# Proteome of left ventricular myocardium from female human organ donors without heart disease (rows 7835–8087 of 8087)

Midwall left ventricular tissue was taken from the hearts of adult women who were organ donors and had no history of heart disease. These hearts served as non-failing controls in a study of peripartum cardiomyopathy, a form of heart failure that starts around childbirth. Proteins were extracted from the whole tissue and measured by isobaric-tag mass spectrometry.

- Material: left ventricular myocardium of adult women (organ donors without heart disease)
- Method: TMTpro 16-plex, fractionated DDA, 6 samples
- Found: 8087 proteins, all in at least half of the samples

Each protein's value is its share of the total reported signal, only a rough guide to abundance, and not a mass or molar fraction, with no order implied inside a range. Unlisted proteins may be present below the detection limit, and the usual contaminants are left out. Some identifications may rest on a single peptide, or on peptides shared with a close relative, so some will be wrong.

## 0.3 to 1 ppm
- AF4/FMR2 family member 1 (AFF1)
- Arf-GAP with GTPase, ANK repeat and PH domain-containing protein 2 (AGAP2)
- Angiopoietin-related protein 3 (ANGPTL3)
- Ankyrin repeat domain-containing protein 26 (ANKRD26)
- Amyloid-beta A4 precursor protein-binding family A member 1 (APBA1)
- Armadillo repeat-containing protein 5 (ARMC5)
- UPF0711 protein C18orf21 (C18orf21)
- UPF0688 protein C1orf174 (C1orf174)
- Cyclin-Q (CCNQ)
- T-cell surface glycoprotein CD8 alpha chain (CD8A)
- Cyclin-dependent kinase 12 (CDK12)
- Rab proteins geranylgeranyltransferase component A 2 (CHML)
- Circadian locomoter output cycles protein kaput (CLOCK)
- Metal transporter CNNM3 (CNNM3)
- Cytochrome P450 4B1 (CYP4B1)
- Dachshund homolog 1 (DACH1)
- Death domain-associated protein 6 (DAXX)
- Phospholipase DDHD1 (DDHD1)
- Probable ATP-dependent RNA helicase DDX52 (DDX52)
- Differentially expressed in FDCP 8 homolog (DEF8)
- Diacylglycerol kinase epsilon (DGKE)
- Ribonuclease 3 (DROSHA)
- D-aminoacyl-tRNA deacylase 2 (DTD2)
- Receptor tyrosine-protein kinase erbB-3 (ERBB3)
- DNA excision repair protein ERCC-8 (ERCC8)
- ESF1 homolog (ESF1)
- F-box only protein 44 (FBXO44)
- Gamma-aminobutyric acid receptor subunit epsilon (GABRE)
- Transcription factor GATA-6 (GATA6)
- Glutamate dehydrogenase 2, mitochondrial (GLUD2)
- G patch domain-containing protein 1 (GPATCH1)
- GPN-loop GTPase 3 (GPN3)
- GRAM domain-containing protein 2B (GRAMD2B)
- Glucoside xylosyltransferase 2 (GXYLT2)
- Heparan sulfate 2-O-sulfotransferase 1 (HS2ST1)
- Interferon-induced protein 44 (IFI44)
- Immunoglobulin lambda variable 3-12 (IGLV3-12)
- Lysine-specific histone demethylase 2 (KDM1B)
- Leukocyte immunoglobulin-like receptor subfamily B member 3 (LILRB3)
- Lysyl oxidase homolog 1 (LOXL1)
- Leupaxin (LPXN)
- Mitogen-activated protein kinase 4 (MAPK4)
- Uncharacterized protein MISP3 (MISP3)
- Myelin-oligodendrocyte glycoprotein (MOG)
- Metallophosphoesterase MPPED2 (MPPED2)
- Mitotic-spindle organizing protein 2B (MZT2B)
- Endonuclease 8-like 2 (NEIL2)
- Nucleolar complex protein 3 homolog (NOC3L)
- Nocturnin (NOCT)
- Nucleolar protein 6 (NOL6)
- Nuclear receptor subfamily 2 group C member 1 (NR2C1)
- P2X purinoceptor 4 (P2RX4)
- Platelet-activating factor acetylhydrolase 2, cytoplasmic (PAFAH2)
- PAXIP1-associated glutamate-rich protein 1 (PAGR1)
- Polycystin-1 (PKD1)
- 1-phosphatidylinositol 4,5-bisphosphate phosphodiesterase beta-2 (PLCB2)
- Pleckstrin homology domain-containing family G member 3 (PLEKHG3)
- DNA-directed RNA polymerase I subunit RPA1 (POLR1A)
- DNA-directed RNA polymerase III subunit RPC3 (POLR3C)
- PR domain zinc finger protein 10 (PRDM10)
- PR domain-containing protein 11 (PRDM11)
- Pseudouridylate synthase 7 homolog (PUS7)
- RNA binding protein fox-1 homolog 2 (RBFOX2)
- RNA-binding motif, single-stranded-interacting protein 2 (RBMS2)
- Regulatory factor X-associated protein (RFXAP)
- E3 ubiquitin-protein ligase RNF10 (RNF10)
- Ribonuclease P protein subunit p14 (RPP14)
- Ras-responsive element-binding protein 1 (RREB1)
- Solute carrier family 52, riboflavin transporter, member 2 (SLC52A2)
- Sodium-dependent multivitamin transporter (SLC5A6)
- Single-stranded DNA-binding protein 3 (SSBP3)
- Protein phosphatase Slingshot homolog 1 (SSH1)
- StAR-related lipid transfer protein 5 (STARD5)
- Signal transducer and activator of transcription 4 (STAT4)
- Stathmin-3 (STMN3)
- Protein TASOR 2 (TASOR2)
- TANK-binding kinase 1-binding protein 1 (TBKBP1)
- Tumor necrosis factor alpha-induced protein 8-like protein 2 (TNFAIP8L2)
- Ubiquitin-conjugating enzyme E2 E3 (UBE2E3)
- Protein unc-93 homolog B1 (UNC93B1)
- Ubiquitin carboxyl-terminal hydrolase 31 (USP31)
- XIAP-associated factor 1 (XAF1)

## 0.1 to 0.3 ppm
- Alpha/beta hydrolase domain-containing protein 17A (ABHD17A)
- Actin-related protein 6 (ACTR6)
- A disintegrin and metalloproteinase with thrombospondin motifs 7 (ADAMTS7)
- Alpha-2B adrenergic receptor (ADRA2B)
- Androgen-induced gene 1 protein (AIG1)
- S-adenosylmethionine decarboxylase proenzyme (AMD1)
- Protein angel homolog 2 (ANGEL2)
- Ankyrin repeat domain-containing protein 13D (ANKRD13D)
- AP-5 complex subunit beta-1 (AP5B1)
- DNA dC->dU-editing enzyme APOBEC-3C (APOBEC3C)
- AT-rich interactive domain-containing protein 3A (ARID3A)
- Ankyrin repeat and SOCS box protein 1 (ASB1)
- Beta-1,4-galactosyltransferase 7 (B4GALT7)
- Bcl-2-like protein 11 (BCL2L11)
- B-cell CLL/lymphoma 7 protein family member A (BCL7A)
- Transcription factor IIIB 50 kDa subunit (BRF2)
- BRI3-binding protein (BRI3BP)
- Caspase-2 (CASP2)
- Coiled-coil domain-containing protein 136 (CCDC136)
- Protein Daple (CCDC88C)
- G1/S-specific cyclin-D3 (CCND3)
- Dual specificity protein phosphatase CDC14C (CDC14C)
- Cyclin-dependent kinase 10 (CDK10)
- Major centromere autoantigen B (CENPB)
- Ceramide kinase (CERK)
- Complement factor H-related protein 4 (CFHR4)
- Chromodomain-helicase-DNA-binding protein 6 (CHD6)
- Chordin-like protein 2 (CHRDL2)
- Carbohydrate sulfotransferase 3 (CHST3)
- Cip1-interacting zinc finger protein (CIZ1)
- Chloride intracellular channel protein 3 (CLIC3)
- Polyribonucleotide 5'-hydroxyl-kinase Clp1 (CLP1)
- CKLF-like MARVEL transmembrane domain-containing protein 5 (CMTM5)
- Cytokine receptor-like factor 1 (CRLF1)
- Cancer/testis antigen 2 (CTAG2)
- Cytochrome P450 2S1 (CYP2S1)
- Dapper homolog 3 (DACT3)
- Discoidin domain-containing receptor 2 (DDR2)
- Probable ATP-dependent RNA helicase DDX47 (DDX47)
- Probable ATP-dependent RNA helicase DDX60-like (DDX60L)
- Diacylglycerol kinase eta (DGKH)
- Probable ATP-dependent RNA helicase DHX35 (DHX35)
- Diphthine methyltransferase (DPH7)
- ER degradation-enhancing alpha-mannosidase-like protein 3 (EDEM3)
- Endonuclease/exonuclease/phosphatase family domain-containing protein 1 (EEPD1)
- Ephrin type-A receptor 3 (EPHA3)
- Ephrin type-A receptor 7 (EPHA7)
- General transcription and DNA repair factor IIH helicase/translocase subunit XPB (ERCC3)
- Protein eva-1 homolog B (EVA1B)
- Acyl-CoA (8-3)-desaturase (FADS1)
- Myelin-associated neurite-outgrowth inhibitor (FAM168B)
- Protein FAM43A (FAM43A)
- Fas-activated serine/threonine kinase (FASTK)
- Protein fem-1 homolog B (FEM1B)
- Dynein regulatory complex subunit 4 (GAS8)
- Gametogenetin-binding protein 2 (GGNBP2)
- GEM-interacting protein (GMIP)
- Guanine nucleotide-binding protein-like 3-like protein (GNL3L)
- Platelet glycoprotein V (GP5)
- G-protein coupled receptor family C group 5 member C (GPRC5C)
- Protein Aster-B (GRAMD1B)
- HAUS augmin-like complex subunit 7 (HAUS7)
- HMG domain-containing protein 4 (HMGXB4)
- Intraflagellar transport protein 88 homolog (IFT88)
- Probable non-functional immunoglobulin lambda variable 5-48 (IGLV5-48)
- Interleukin-1 receptor-associated kinase 1 (IRAK1)
- Interferon-stimulated 20 kDa exonuclease-like 2 (ISG20L2)
- Protein jagged-2 (JAG2)
- Kelch repeat and BTB domain-containing protein 3 (KBTBD3)
- Lysine-specific demethylase 4B (KDM4B)
- Kinesin-like protein KIFC3 (KIFC3)
- Kelch domain-containing protein 2 (KLHDC2)
- Kelch-like protein 18 (KLHL18)
- Laminin subunit alpha-1 (LAMA1)
- Leukocyte receptor cluster member 9 (LENG9)
- Mitogen-activated protein kinase kinase kinase 1 (MAP3K1)
- Membrane-bound transcription factor site-1 protease (MBTPS1)
- RNA-binding E3 ubiquitin-protein ligase MEX3C (MEX3C)
- Mid1-interacting protein 1 (MID1IP1)
- Protein AF1q (MLLT11)
- Modulator of apoptosis 1 (MOAP1)
- MRG/MORF4L-binding protein (MRGBP)
- Myb-related transcription factor, partner of profilin (MYPOP)
- NEDD4-binding protein 2-like 2 (N4BP2L2)
- SOSS complex subunit B1 (NABP2)
- Uncharacterized protein NKAPD1 (NKAPD1)
- Neuroligin-4, X-linked (NLGN4X)
- Nucleolar MIF4G domain-containing protein 1 (NOM1)
- Histone-lysine N-methyltransferase NSD2 (NSD2)
- 28S rRNA (cytosine-C(5))-methyltransferase (NSUN5)
- Outer dense fiber protein 2 (ODF2)
- Oxysterol-binding protein-related protein 5 (OSBPL5)
- OTU domain-containing protein 7A (OTUD7A)
- Endoplasmic reticulum protein SC65 (P3H4)
- Prostate androgen-regulated mucin-like protein 1 (PARM1)
- 3',5'-cyclic-AMP phosphodiesterase 4C (PDE4C)
- High affinity cAMP-specific and IBMX-insensitive 3',5'-cyclic phosphodiesterase 8B (PDE8B)
- [Pyruvate dehydrogenase [acetyl-transferring]]-phosphatase 2, mitochondrial (PDP2)
- All trans-polyprenyl-diphosphate synthase PDSS1 (PDSS1)
- Paternally-expressed gene 3 protein (PEG3)
- Peroxisomal membrane protein PEX13 (PEX13)
- Protein-glucosylgalactosylhydroxylysine glucosidase (PGGHG)
- Polyhomeotic-like protein 3 (PHC3)
- Phosphoinositide 3-kinase adapter protein 1 (PIK3AP1)
- Phosphatidylinositol 4,5-bisphosphate 3-kinase catalytic subunit delta isoform (PIK3CD)
- Platelet-activating factor acetylhydrolase (PLA2G7)
- DNA polymerase delta subunit 2 (POLD2)
- RING-type E3 ubiquitin-protein ligase PPIL2 (PPIL2)
- Protein phosphatase 1 regulatory subunit 3B (PPP1R3B)
- Protein arginine N-methyltransferase 9 (PRMT9)
- Tyrosine-protein phosphatase non-receptor type 14 (PTPN14)
- 6-pyruvoyl tetrahydrobiopterin synthase (PTS)
- 2-phosphoxylose phosphatase 1 (PXYLP1)
- Helicase ARIP4 (RAD54L2)
- Ribonucleoprotein PTB-binding 2 (RAVER2)
- RNA binding protein fox-1 homolog 1 (RBFOX1)
- REST corepressor 3 (RCOR3)
- Receptor expression-enhancing protein 2 (REEP2)
- Rhomboid domain-containing protein 3 (RHBDD3)
- Inactive rhomboid protein 2 (RHBDF2)
- E3 ubiquitin-protein ligase RNF167 (RNF167)
- Sarcosine dehydrogenase, mitochondrial (SARDH)
- Protein SCAI (SCAI)
- Syndecan-3 (SDC3)
- SEC14-like protein 4 (SEC14L4)
- Vesicle-trafficking protein SEC22a (SEC22A)
- Protein transport protein Sec61 subunit alpha isoform 2 (SEC61A2)
- Semaphorin-6A (SEMA6A)
- Sentrin-specific protease 7 (SENP7)
- E3 ubiquitin-protein ligase SH3RF1 (SH3RF1)
- Monocarboxylate transporter 10 (SLC16A10)
- Mitochondrial adenyl nucleotide antiporter SLC25A23 (SLC25A23)
- Zinc transporter ZIP11 (SLC39A11)
- Slit homolog 3 protein (SLIT3)
- Small integral membrane protein 1 (SMIM1)
- U11/U12 small nuclear ribonucleoprotein 48 kDa protein (SNRNP48)
- Sorting nexin-14 (SNX14)
- Sortilin-related receptor (SORL1)
- Transcription factor SOX-6 (SOX6)
- Kinetochore protein Spc24 (SPC24)
- Serine/threonine-protein kinase 17B (STK17B)
- Transforming acidic coiled-coil-containing protein 3 (TACC3)
- Transcription initiation factor TFIID subunit 11 (TAF11)
- Transcription elongation factor A protein-like 5 (TCEAL5)
- Threonine synthase-like 2 (THNSL2)
- Transmembrane protein 14C (TMEM14C)
- Sigma intracellular receptor 2 (TMEM97)
- Tumor necrosis factor ligand superfamily member 10 (TNFSF10)
- Trinucleotide repeat-containing gene 18 protein (TNRC18)
- tRNA-splicing endonuclease subunit Sen34 (TSEN34)
- Thiosulfate sulfurtransferase/rhodanese-like domain-containing protein 2 (TSTD2)
- TTC30A
- TELO2-interacting protein 1 homolog (TTI1)
- Ubiquitin-conjugating enzyme E2 E1 (UBE2E1)
- U3 small nucleolar RNA-associated protein 4 homolog (UTP4)
- Intermembrane lipid transfer protein VPS13B (VPS13B)
- WD repeat-containing protein 3 (WDR3)
- Exportin-6 (XPO6)
- Y-box-binding protein 2 (YBX2)
- Zinc finger and BTB domain-containing protein 21 (ZBTB21)
- Zinc finger and BTB domain-containing protein 38 (ZBTB38)
- Zinc finger and BTB domain-containing protein 7A (ZBTB7A)
- AN1-type zinc finger protein 3 (ZFAND3)
- Zinc finger protein ZFPM2 (ZFPM2)
- Zinc finger protein with KRAB and SCAN domains 1 (ZKSCAN1)
- Zinc finger protein 277 (ZNF277)
- Zinc finger protein 592 (ZNF592)
- Zinc finger protein 703 (ZNF703)

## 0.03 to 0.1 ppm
- Ephrin type-B receptor 3 (EPHB3)
- Leukocyte cell-derived chemotaxin-2 (LECT2)
- Stearoyl-CoA desaturase 5 (SCD5)